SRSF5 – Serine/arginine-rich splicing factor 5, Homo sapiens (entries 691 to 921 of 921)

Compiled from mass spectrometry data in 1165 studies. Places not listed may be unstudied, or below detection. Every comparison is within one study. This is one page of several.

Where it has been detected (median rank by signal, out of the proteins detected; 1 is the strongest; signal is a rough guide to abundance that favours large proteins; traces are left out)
D283 Med cells [rank 6200 of 9600 (1 study)]

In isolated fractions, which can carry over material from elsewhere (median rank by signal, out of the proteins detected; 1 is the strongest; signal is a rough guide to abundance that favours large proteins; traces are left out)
KU812 cells, RNA-binding proteome [rank 92 of 1400 (1 study)]
HEK293F cells, nucleus [rank 200 of 5100 (1 study)]
NALM-6 cells, SMA-resistant membranes [rank 86 of 580 (1 study)]
BEAS-2B cells, nucleus [rank 260 of 3600 (1 study)]
HEK293T cells, microsomes [rank 340 of 6400 (1 study)]
HEK293 cells, nucleus [rank 160 of 1200 (1 study)]
Huh7 cells, polysomes (Homo sapiens with Poliovirus) [rank 150 of 990 (1 study)]
Expi293F cells, ribosomes [rank 100 of 410 (1 study)]
Huh7 cells, polysomes (Homo sapiens with Dengue virus) [rank 160 of 880 (1 study)]
naive pluripotent stem cells, chromatin [rank 420 of 5600 (1 study)]
Huh7 cells, polysomes (Homo sapiens with Zika virus) [rank 180 of 960 (1 study)]
HCT116 cells, nucleoli [rank 180 of 970 (1 study)]
MIA PaCa-2 cells, membranes [rank 280 of 2300 (1 study)]
MDA-MB-231 cells, nucleus [rank 410 of 4600 (1 study)]
HEK293 cells, nucleoplasm [rank 380 of 3700 (2 studies, 310 to 450)]
HEK293F cells, cytosol [rank 340 of 2900 (1 study)]
SH-SY5Y cells, extracellular neuromelanin-like granules [rank 270 of 1900 (1 study)]
HL-60 cells, SMA-resistant membranes [rank 240 of 1400 (1 study)]
HEK293F cells, sucrose cushion pellet [rank 300 of 2000 (1 study)]
K562 cells, SMA-resistant membranes [rank 180 of 710 (1 study)]
Huh7 cells, polysomes [rank 210 of 990 (1 study)]
U2OS cells, nucleus [rank 330 of 2300 (2 studies, 210 to 440)]
retina, extracellular vesicles [rank 250 of 1300 (1 study)]
HAP1 cells, nucleus [rank 340 of 2400 (1 study)]
REH cells, nucleus [rank 270 of 1400 (1 study)]
mammary epithelial cells, ribosomes [rank 220 of 880 (1 study)]
A549 cells, nucleus [rank 310 of 1500 (1 study)]
U2OS cells, mitochondria-enriched membranes [rank 520 of 3900 (1 study)]
Jurkat cells, nucleus [rank 370 of 1900 (1 study)]
HEK293 cells, chromatin [rank 580 of 4500 (1 study)]
HEK293F cells, microsomes [rank 520 of 3500 (1 study)]
Huh7 cells, cytoplasm [rank 660 of 5700 (1 study)]
U2OS cells, microtubule-enriched residue [rank 470 of 2800 (1 study)]
U2OS cells, chromatin [rank 540 of 3600 (2 studies, 310 to 770)]
IMR-90 cells, insoluble fraction [rank 880 of 7300 (1 study)]
HEK293 cells, Sarkosyl-soluble fraction [rank 620 of 3300 (1 study)]
liver, RIPA-insoluble fraction [rank 420 of 1600 (1 study)]
KBM-7 cells, chromatin [rank 620 of 3200 (1 study)]
HEK293 cells, cytosol [rank 660 of 3500 (1 study)]
HEK293 cells, exported nanoparticle-condensate complexes [rank 570 of 2500 (1 study)]
SU-DHL-5 cells, chromatin [rank 670 of 3400 (1 study)]
BEAS-2B cells, cytoplasm [rank 800 of 3800 (1 study)]
K562 cells, NP-40-soluble fraction [rank 960 of 5400 (1 study)]
HCT116 cells, nucleus [rank 700 of 2700 (1 study)]
rhabdomyosarcoma cells, membranes [rank 960 of 4500 (1 study)]
T128 cells, cell surface [rank 760 of 2800 (1 study)]
HCT116 cells, cytoplasm [rank 830 of 3200 (1 study)]
BLaER1 cells, chromatin [rank 1000 of 4800 (1 study)]
HEK293T cells, mitochondria [rank 790 of 2700 (1 study)]
HEK293 cells, polysome fractions 9-10 [rank 830 of 2900 (1 study)]
PC-3 cells, membranes [rank 1100 of 4600 (1 study)]
fibroblasts, nucleus [rank 1300 of 6600 (1 study)]
RPE1 cells, chromatin [rank 1100 of 4600 (1 study)]
engineered vascular tissue, ECM-enriched extract (guanidine) [rank 1500 of 7800 (1 study)]
fibroblasts, nucleus (Homo sapiens with Murine respirovirus) [rank 1400 of 6600 (1 study)]
kidney organoids, extracellular matrix [rank 1000 of 3500 (1 study)]
MDA-MB-231 cells, membranes [rank 1200 of 4300 (1 study)]
kidney organoids, cellular fraction [rank 1200 of 4100 (1 study)]
HEK293F cells, cytoplasm [rank 1500 of 5700 (1 study)]
NGP cells, plasma membrane [rank 1500 of 5500 (1 study)]

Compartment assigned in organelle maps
nucleus [NCI-H1568 cells, NCI-H1975 cells, NCI-H2009 cells, NCI-H727 cells, HEK293 cells, SGBS preadipocytes, THP-1 cells, CFBE41o- cells]
high-density nucleosol, including ribosome [HCC827 cells, MCF7 cells, NCI-H322 cells, U251 cells]

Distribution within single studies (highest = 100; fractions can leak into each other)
prostate cancer cell lines 100, esophagus cancer cell lines 77, haematopoietic and lymphoid cancer cell lines 73, ovary cancer cell lines 70, down to kidney cancer cell lines 38
HCC2157 cells 100, HCC1599 cells 35, MDA-MB-453 cells 29, HCC1937 cells 29, down to MDA-MB-231 cells 15
embryoid bodies 100, induced pluripotent stem cells 65, foreskin fibroblasts 36
embryoid bodies 100, embryonic stem cells 96, foreskin fibroblasts 56
EOL-1 cells 100, KG-1a cells 97, MM6 cells 94, UT-7 cells 90, down to HL-60 cells 44
embryonic stem cells 100, 2102Ep cells 77, foreskin fibroblasts 41
fractions of trophectoderm stem cells: whole 100
Huh7 cells 100, PH5CH hepatocytes 95, HepG2 cells 81, Hep3B cells 81, down to SNU-387 cells 45
AsPC-1 cells 100, Panc 10.05 cells 72, PANC-1 cells 50, MIA PaCa-2 cells 50, down to HPAC cells 39
Huh7 cells 100, PH5CH cells 95, PH5CM-LTb1 cells 94, PH5CH-LTm cells 86, down to SNU-387 cells 44
fractions of HEK293T cells: microsomes 100, whole 27, REEP5-positive ER membrane vesicles 16
fractions of HEK293T cells: microsomes 100, whole 24, SEC61b-positive ER membrane vesicles 12
fractions of MDA-MB-231 cells: small extracellular vesicles 100, large extracellular vesicles 19, blebbisomes 14, motile vesicles 7

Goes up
human 22Rv1 prostate cancer cells; PeS-9 (4 µM, 48 h) vs DMSO vehicle: 1.5x (n=3)
human A375 melanoma cells; gemcitabine (20 nM, 24 h) vs untreated: 1.5x (n=3)
human A375 melanoma cells; vemurafenib (24 h) vs untreated: 1.7x (n=3)
human A375 melanoma cells; CR-1-31-B (10 nM, 36 h) vs DMSO: 1.6x (n=4)
human A673 Ewing sarcoma cells; 3D culture vs 2D adherent culture, control shGFP cells: 1.4x (n=3)
primary human brain astrocytes cultured from healthy cortical tissue; SARS-CoV-2 infection vs mock: 1.3x (n=3)
primary human brain astrocytes cultured from healthy cortical tissue; HIV-1 and SARS-CoV-2 co-infection vs mock: 1.6x (n=3)
colon tissue from colorectal cancer patients; colorectal cancer tumor vs adjacent normal tissue: 1.5x (n=45)
embryoid bodies differentiated from human hi12 iPSCs vs human hi12 induced pluripotent stem cells; embryoid bodies vs iPSCs: 1.5x (n=3)
esophageal epithelial biopsies from adults; eosinophilic esophagitis vs healthy control: 1.5x (n=10)
human HCT116 colorectal cancer cells; CSC-enriched spheroids in serum-free 3D culture vs adherent parental cells in serum-containing medium: 3.3x (n=3)
mitoplasts from human HEK293 cells; ATPAF1, ATPAF2 and FMC1 triple knockout vs wild type: 1.5x (n=2)
human HEK293T cells; MARCHF6 knockout vs non-targeting control: 1.4x (n=3)
polysomes isolated from human Huh7 cells; poliovirus (4 h) vs mock: 1.9x (n=3)
human induced pluripotent stem cells 201B7 vs human dermal fibroblasts HDF1388 in culture; iPSC 201B7 vs parental dermal fibroblasts: 3.6x (n=3)
small extracellular vesicles from the supernatant of human iPSC-derived astrocytes; JC polyomavirus infection (day 14) vs mock infection: quantified only in JCPyV D14 (n=4)
small extracellular vesicles from the supernatant of human iPSC-derived astrocytes; JC polyomavirus infection (day 21) vs mock infection: quantified only in JCPyV D21 (n=4)
small extracellular vesicles from the supernatant of human iPSC-derived astrocytes; JC polyomavirus infection (day 28) vs mock infection: quantified only in JCPyV D28 (n=4)
human NGN3-inducible iPSC-derived neurons (NGN3m line) differentiated in culture; day 3 vs day 0 of doxycycline-induced NGN3 differentiation: 1.6x (n=3)
human NGN3-inducible iPSC-derived neurons (NGN3m line) differentiated in culture; day 5 vs day 0 of doxycycline-induced NGN3 differentiation: 1.6x (n=3)
early-stage non-small cell lung cancer tumours; large cell carcinoma vs adenocarcinoma: 1.5x (n=22)
early-stage non-small cell lung cancer tumours; large cell neuroendocrine carcinoma vs adenocarcinoma: 1.4x (n=10)
soluble nuclear fraction of human MB135 myoblasts with inducible PABPN1 Ala16; doxycycline-induced expanded PABPN1 (Ala16) vs vehicle: 2.1x (n=3)
WHO grade I meningioma tumour tissue from patients; formalin-fixed paraffin-embedded vs fresh frozen preservation: 1.6x (n=8)
extracellular vesicles secreted by human MOLM-14 acute myeloid leukemia cells; 100 nM crenolanib vs DMSO control: 1.3x (n=3)
3D neural stem cell spheroids derived from human SBAD2 iPSCs by neural induction vs human SBAD2 induced pluripotent stem cells; day 21 neural stem cells vs day 0 iPSCs: 2x (n=5)
formalin-fixed paraffin-embedded pancreas tissue from people; pancreatoblastoma vs normal: 1.7x (n=9)
formalin-fixed paraffin-embedded pancreas tissue from people; pancreatoblastoma vs acinar cell carcinoma: 1.6x (n=10)
formalin-fixed paraffin-embedded soft tissue sarcoma tumours from patients; synovial sarcoma vs undifferentiated pleomorphic sarcoma: 1.6x (n=8)
human U-2 OS osteosarcoma cells; 32 °C vs 37 °C in non-silencing control cells: 1.9x (n=4)
human U-2 OS osteosarcoma cells; 32 °C vs 37 °C in CPSF6 knockdown cells: 2x (n=4)

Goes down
human A1847 ovarian cancer cells; dBET6-resistant vs parental: 2.2x (n=4)
human A549 cells; NS1 G184R vs NS1 G184 virus (F103/M106 background): 1.5x (n=6)
human ASC/TERT1 adipose-derived mesenchymal stem cells carrying an empty vector; osteogenic induction for 14 days vs growth medium (day 0), mock control cells: 2.1x (n=3)
chronically stimulated human primary CD8+ T cells expanded in culture; TWS119 (7 µmol/L) vs DMSO: 1.6x (n=3)
10-week cortical organoids differentiated from human induced pluripotent stem cells vs human induced pluripotent stem cells (UCLiOO017-A-1 line); cortical organoids (BrainPhys medium) vs undifferentiated iPSCs: 2.5x (n=3)
human neural stem cells differentiated in culture for 14 days vs human neural stem cells in culture; 14 days of differentiation (PBS) vs undifferentiated: 1.8x (n=3)
human HCT116 cells with auxin-inducible degron-tagged UPF1; auxin-induced UPF1 depletion (15 h) vs DMSO: 1.6x (n=5)
human HCT116 cells with auxin-inducible degron-tagged UPF1; auxin-induced UPF1 depletion (18 h) vs DMSO: 1.9x (n=5)
human HCT116 cells with auxin-inducible degron-tagged UPF1; auxin-induced UPF1 depletion (24 h) vs DMSO: 2.7x (n=4)
human HEK293T cells; chronic heat stress 39 °C for 4 days vs 37 °C, wild type: 2x (n=3)
human HEK293T cells; chronic heat stress 39 °C for 4 days vs 37 °C, Hsp90α knockout: 1.8x (n=3)
human HEK293T cells; chronic heat stress 39 °C for 4 days vs 37 °C, Hsp90β knockout: 2x (n=3)
human HEK293T cells; MG132 vs DMSO in cysteine-free medium: 1.8x (n=4)
CD34-positive hematopoietic stem cells from mobilized peripheral blood of healthy donors, expanded in vitro; 14 days on 3D PDMS scaffolds vs day 0: 2x (n=4)
human induced pluripotent stem cells undergoing hepatogenic differentiation; day 12 of hepatogenic differentiation vs day 0 undifferentiated: 1.8x (n=4)
human induced pluripotent stem cells undergoing hepatogenic differentiation; day 12 of HC3X differentiation vs day 0 undifferentiated: 2.4x (n=4)
human induced pluripotent stem cells undergoing hepatogenic differentiation; day 20 of HC3X differentiation vs day 0 undifferentiated: 4x (n=4)
human HepG2 cells; PRMT6 knockout vs none, both in JMJD5 knockout cells: 1.8x (n=3)
human HFFF-TERT telomerase-immortalised foreskin fibroblasts; MVA infection with cytosine arabinoside (18 h) vs mock-infected: 1.4x (n=2)
human HMC3 microglial cells; Torin2 (24 h) vs DMSO: 2.2x (n=3)
human Huh7 hepatoma cells; SARS-CoV infection (24 h) vs mock: 1.6x (n=3)
human Huh7 hepatoma cells; SARS-CoV infection (48 h) vs mock: 1.8x (n=3)
secretome (conditioned medium) of human Huh-7 cells; 5 uM alpha-amanitin (24 h) vs DMSO control: 1.6x (n=2)
human hiPSC-derived Ngn2-induced neurons vs human hiPSCs; Ngn2-induced neurons (18 days) vs hiPSCs: 1.9x (n=2)
human iPSC-derived NGN2-induced glial-free excitatory neurons (igNeurons) differentiated from iPSCs; day 40 neurons vs undifferentiated iPSCs: 4.1x (n=3)
human iPSC-derived cardiomyocytes; day 60 vs day 5 of maturation, wild type: 2.3x (n=3)
human iPSC-derived cardiomyocytes; day 60 vs day 5 of maturation, cTnC D65A mutant: 3.1x (n=3)
human induced pluripotent stem cells differentiated into keratinocytes in culture; day 17 of differentiation vs day 0: 1.8x (n=5)
human KOLF2.1J iPSCs differentiated into neurons in culture; day 14 of neuronal differentiation vs undifferentiated iPSCs: 1.8x (n=5)
human KOLF2.1J iPSCs differentiated into neurons in culture; day 21 of neuronal differentiation vs undifferentiated iPSCs: 1.8x (n=5)
human KOLF2.1J iPSCs differentiated into neurons in culture; day 28 of neuronal differentiation vs undifferentiated iPSCs: 1.5x (n=5)
human Ff-I01 iPSCs differentiated into hepatocyte-like cells in 2D culture; day 4 of differentiation vs day 0 iPSCs: 1.5x (n=2)
human Ff-I01 iPSCs differentiated into hepatocyte-like cells in 2D culture; day 13 of differentiation vs day 0 iPSCs: 1.4x (n=3)
human Ff-I01 iPSCs differentiated into hepatocyte-like cells in 2D culture; day 17 of differentiation vs day 0 iPSCs: 4.1x (n=2)
human Ff-I01 iPSCs differentiated into hepatocyte-like cells in 2D culture; day 21 of differentiation vs day 0 iPSCs: 4.2x (n=3)
lysosomes isolated by Lyso-IP from human K562 CRISPRi cells (total lysosomal extract); MYLIP knockdown vs non-targeting control: 1.4x (n=3)
lysosomes isolated by Lyso-IP from human K562 CRISPRi cells (total lysosomal extract); ATP6V1E1 knockdown vs non-targeting control: 2.2x (n=3)
immortalized human KM155C25 skeletal muscle satellite cells; differentiation day 4 (96 h) vs proliferating myoblasts (day -1): 1.6x (n=3)
human MDA-MB-231 breast cancer cells; palbociclib (7 days) vs DMSO, in serum-containing medium: 1.8x (n=2)
human MDA-MB-231 breast cancer cells; palbociclib (7 days) vs DMSO, serum-free medium for the last 24 h: 1.6x (n=3)
primary human myotubes differentiated in culture from skeletal muscle myoblasts in serum-free medium; day 10 vs day 1 of differentiation, with IGF1: 1.7x (n=4)
formalin-fixed paraffin-embedded pancreas tissue from people; pancreatic ductal adenocarcinoma vs normal: 2x (n=9)
human PaTu-8902 pancreatic cancer cells; 5 uM brequinar (24 h) vs DMSO: 1.6x (n=3)
human ReNcell neural stem cells differentiated into neurons; day 18 vs day 0 of neuronal induction, 2D culture: 1.5x (n=2)
human SUM159 breast cancer cells; MZ1-resistant vs parental: 2.3x (n=4)
formalin-fixed paraffin-embedded testis biopsies from men with azoospermia; Sertoli cell only syndrome vs obstructive azoospermia with normal spermatogenesis: 1.7x (n=9)
human U-2 OS osteosarcoma cells; CPSF6 knockdown vs non-silencing control, both at 39 °C: 1.5x (n=4)
human U-2 OS osteosarcoma cells; 39 °C vs 37 °C in CPSF6 knockdown cells: 1.5x (n=4)
tissue-engineered human veins; reconditioning with whole blood vs decellularized: 1.4x (n=15)
human WI-38 fibroblast cells; aging vs control: 1.8x

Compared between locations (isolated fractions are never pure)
Homo sapiens; embryonal carcinoma cells vs foreskin fibroblasts: 1.8x higher (n=3)
Homo sapiens A549 cells; late vs early endosomes, infected without amphotericin B: 2.6x lower (n=3)
Homo sapiens; primary adipocytes vs stromal vascular fraction: 2.4x lower (n=7)
Homo sapiens culture medium; CAF secretome vs colorectal cancer cell secretome: 1.5x lower (n=9)
Homo sapiens CD4+ T cells; nucleus vs cytosol, resting cells: 2.6x higher (n=3)
Homo sapiens CD4+ T cells; membrane/organelle fraction vs cytosol, resting cells: 2.5x higher (n=3)
cortical brain tissue of healthy adult humans; isolated cerebral vessels vs bulk cortical tissue: 7.8x higher (n=4)
Homo sapiens cultured cells; nucleus vs cytoplasm in mock-infected cells: 13x higher (n=4)
Homo sapiens; embryonic stem cells vs foreskin fibroblasts: 2.1x higher (n=3)
laser-capture microdissected formalin-fixed lung tissue from humans; fibroblastic foci vs IPF alveoli: 16x lower (n=12)
Homo sapiens; fibroblasts vs iPSCs: 1.7x lower (n=3)
Homo sapiens; foreskin fibroblasts vs H9 embryonic stem cells: 1.4x lower (n=3)
Homo sapiens; foreskin fibroblasts vs HS980 embryonic stem cells: 1.7x lower (n=3)
Homo sapiens foreskin fibroblasts; nuclear vs cytoplasmic fraction, mock-infected: 2.5x higher (n=3)
Homo sapiens HEK293F cells; nuclear fraction vs cytoplasmic fraction: 11x higher (n=4)
human HEK293T cells expressing cleavable epitope-tagged REEP5; microsomes vs cell lysate: 3.5x higher (n=3)
human HEK293T cells expressing cleavable epitope-tagged SEC61b; microsomes vs cell lysate: 4x higher (n=3)
Homo sapiens; HLE cells vs PH5CH hepatocytes: 1.6x lower (n=3)
Homo sapiens; HUVECs vs iPSCs: 1.7x lower (n=3)
Homo sapiens iPSC-derived cortical neurons; neurites vs somata, wild-type ZNF804A: 2.5x lower (n=5)
extracellular vesicles from conditioned medium of human Jurkat cells; 100,000 g pellet vs 10,000 g pellet: quantified only in 100K pellet (n=3)
sorted cells of the IDH1-mutant astrocytoma-derived line LGG275 after growth factor withdrawal; CD44-negative GLAST-negative oligodendrocyte-like cells vs CD44-positive GLAST-positive astrocyte-like cells: 1.7x higher (n=3)
extracellular vesicles from human MDA-MB-231 breast cancer cells; MoVes vs small EVs: 13x lower (n=3)
Homo sapiens; stroma vs tumor epithelium: 2.2x lower (n=15)
Homo sapiens; whole adipose tissue vs stromal vascular fraction: 1.7x lower (n=7)

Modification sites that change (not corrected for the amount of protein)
K167 acetylation (Q13243): human JJN3 multiple myeloma cells; KANSL2 knockout vs wild type: 1.5x higher (n=4)
K181 acetylation (Q13243): human HAP1 cells; MS-275 (3 µM, 24 h) vs untreated: 1.4x lower (n=3)
S120 phosphorylation (Q13243): human Jurkat T cells; activation for 6 h vs unstimulated: 3.7x lower (n=3)
S120 phosphorylation (Q13243): human Jurkat T cells; activation for 18 h vs unstimulated: 7.3x lower (n=3)
S227 phosphorylation (Q13243): human 59M ovarian cancer cells; CT45 siRNA vs control siRNA, untreated: 2.2x higher (n=4)
S229 phosphorylation (Q13243): human foreskin fibroblast HFF-1 cells; monkeypox virus infection (24 h) vs mock: 1.7x lower (n=5)
S229 phosphorylation (Q13243): human Jurkat T cells; activation for 6 h vs unstimulated: 11x higher (n=3)
S229 phosphorylation (Q13243): human Jurkat T cells; activation for 18 h vs unstimulated: 13x higher (n=3)
S229 phosphorylation (Q13243): human skin-derived mast cells cultured from skin; SCF (8 min) vs untreated: 2.5x higher (n=3)
S229 phosphorylation (Q13243): human skin-derived mast cells cultured from skin; SCF (30 min) vs untreated: 1.7x higher (n=3)
S229 phosphorylation (Q13243): human skin-derived mast cells cultured from foreskin tissue; SCF (8 min) vs untreated: 2.5x higher (n=3)
S229 phosphorylation (Q13243): human skin-derived mast cells cultured from foreskin tissue; SCF (30 min) vs untreated: 1.7x higher (n=3)
S229 phosphorylation (Q13243): human SW-480 colorectal adenocarcinoma cells; LB-100 (4 µM, 12 h) vs untreated: 1.7x lower (n=4)
S231 phosphorylation (Q13243): human Jurkat T cells; activation for 6 h vs unstimulated: 6.6x higher (n=3)
S231 phosphorylation (Q13243): human Jurkat T cells; activation for 18 h vs unstimulated: 8.2x higher (n=3)
S231 phosphorylation (Q13243): human MM.1S multiple myeloma cells; 18 nM carfilzomib (24 h) vs DMSO: 11x higher (n=3)
S231 and/or S233 phosphorylation (Q13243): human skin-derived mast cells cultured from skin; SCF (8 min) vs untreated: 1.6x higher (n=3)
S231 and/or S233 phosphorylation (Q13243): human skin-derived mast cells cultured from foreskin tissue; SCF (8 min) vs untreated: 1.6x higher (n=3)
S233 phosphorylation (Q13243): human NCI-H358 lung cancer cells; MRTX1257 (24 h) vs DMSO: 1.4x higher (n=4)
S233 phosphorylation (Q13243): human Jurkat T cells; activation for 6 h vs unstimulated: 8.1x higher (n=3)
S233 phosphorylation (Q13243): human Jurkat T cells; activation for 18 h vs unstimulated: 8.7x higher (n=3)
S233 phosphorylation (Q13243): human MIA PaCa-2 pancreatic cancer cells; MRTX1257 (24 h) vs DMSO: 1.7x higher (n=4)
S233 phosphorylation (Q13243): human MM.1S multiple myeloma cells; 18 nM carfilzomib (24 h) vs DMSO: 14x higher (n=3)
S244 and/or S245 and/or S246 phosphorylation (Q13243): human PANC-1 pancreatic carcinoma cells; vvDD-IL2 vaccinia virus infection vs mock: 1.6x higher (n=4)
S248 phosphorylation (Q13243): human A549 cells; HBSS starvation (1 h) vs fed DMEM: 1.8x lower (n=6)
S248 phosphorylation (Q13243): human Jurkat T cells; activation for 6 h vs unstimulated: 1.9x lower (n=3)
S248 phosphorylation (Q13243): human Jurkat T cells; activation for 18 h vs unstimulated: 2.1x lower (n=3)
S248 phosphorylation (Q13243): human skin-derived mast cells cultured from skin; SCF (8 min) vs untreated: quantified only in SCF 8 min (n=3)
S248 phosphorylation (Q13243): human skin-derived mast cells cultured from skin; SCF (30 min) vs untreated: quantified only in SCF 30 min (n=3)
S248 phosphorylation (Q13243): human skin-derived mast cells cultured from foreskin tissue; SCF (8 min) vs untreated: quantified only in SCF 8 min (n=3)
S248 phosphorylation (Q13243): human skin-derived mast cells cultured from foreskin tissue; SCF (30 min) vs untreated: quantified only in SCF 30 min (n=3)
S250 phosphorylation (Q13243): human MIA PaCa-2 pancreatic cancer cells grown in 3D ultra-low adherence culture; ARS-1620 (24 h) vs DMSO: 6.4x higher (n=3)
S250 phosphorylation (Q13243): human MIA PaCa-2 pancreatic cancer cells; MRTX1257 (24 h) vs DMSO: 1.7x higher (n=4)
S250 phosphorylation (Q13243): human OVCAR5 ovarian cancer cells; cisplatin for 24 h vs untreated, V5-CT45 cells: 3.5x higher (n=4)
S250 phosphorylation (Q13243): human skin-derived mast cells cultured from skin; SCF (30 min) vs untreated: 5.1x higher (n=3)
S250 phosphorylation (Q13243): human skin-derived mast cells cultured from foreskin tissue; SCF (30 min) vs untreated: 5.1x higher (n=3)
S250 phosphorylation (Q13243): human pluripotent stem cells differentiating into cerebral organoids; 8 days vs 0 min of differentiation: 1.5x lower (n=4)
S250 phosphorylation (Q13243): human SW837 colorectal cancer cells; MRTX1257 (72 h) vs DMSO: 1.3x higher (n=4)
S250 phosphorylation (Q13243): human U251 glioblastoma cells; 10 µM ALGERNON (72 h) vs untreated: 2.4x lower (n=4)
S253 phosphorylation (Q13243): human Jurkat T cells; activation for 6 h vs unstimulated: 5.2x lower (n=3)
S253 phosphorylation (Q13243): human OVCAR5 ovarian cancer cells; cisplatin for 24 h vs untreated, V5-CT45 cells: 3.8x higher (n=4)
S253 phosphorylation (Q13243): human skin-derived mast cells cultured from skin; SCF (8 min) vs untreated: 1.9x higher (n=3)
S253 phosphorylation (Q13243): human skin-derived mast cells cultured from foreskin tissue; SCF (8 min) vs untreated: 1.9x higher (n=3)
S253 phosphorylation (Q13243): human SW837 colorectal cancer cells; MRTX1257 (72 h) vs DMSO: 3.4x higher (n=4)
S253 phosphorylation (Q13243): human U251 glioblastoma cells; 10 µM ALGERNON (72 h) vs untreated: 1.5x lower (n=4)
S259 phosphorylation (Q13243): human PANC-1 pancreatic carcinoma cells; vvDD-IL2 vaccinia virus infection vs mock: 1.3x higher (n=4)
S86 phosphorylation (Q13243): human BL-2 Burkitt lymphoma cells; 30 min anti-IgM stimulation vs unstimulated, both with DMSO solvent: 2.2x lower (n=2)
Y85 phosphorylation (Q13243): human HCT116 cells; Salmonella infection (30 min) vs uninfected: 2.8x lower (n=3)
Y85 phosphorylation (Q13243): human HCT116 cells; Salmonella infection (2 h) vs uninfected: 3.6x lower (n=3)